Title: CDK2 – Cyclin dependent kinase 2 in Gallus gallus

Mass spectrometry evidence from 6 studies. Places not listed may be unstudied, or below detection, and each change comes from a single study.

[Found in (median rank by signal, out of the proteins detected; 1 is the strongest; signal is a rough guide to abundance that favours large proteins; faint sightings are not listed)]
  brain	rank 1000 of 6300 (1 study)
  DT40 cells	rank 950 of 5100 (2 studies, 420 to 1500)
  chondrogenic micromass culture	rank 1800 of 5900 (1 study)
  bursa of Fabricius (Gallus gallus with Reticuloendotheliosis virus)	rank 1900 of 5600 (1 study)
  midbrain	rank 2200 of 5800 (1 study)

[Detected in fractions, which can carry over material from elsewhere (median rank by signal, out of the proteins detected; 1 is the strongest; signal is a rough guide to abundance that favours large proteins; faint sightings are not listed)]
  DT40 cells, chromatin	rank 560 of 4200 (1 study)

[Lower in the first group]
  chondrogenic micromass cultures from chicken embryonic limb bud chondroprogenitor cells; day 15 vs day 1 of chondrogenic culture: 4.4× (n=3)
  chondrogenic micromass cultures from chicken embryonic limb bud chondroprogenitor cells; day 6 vs day 1 of chondrogenic culture: 2.9× (n=3)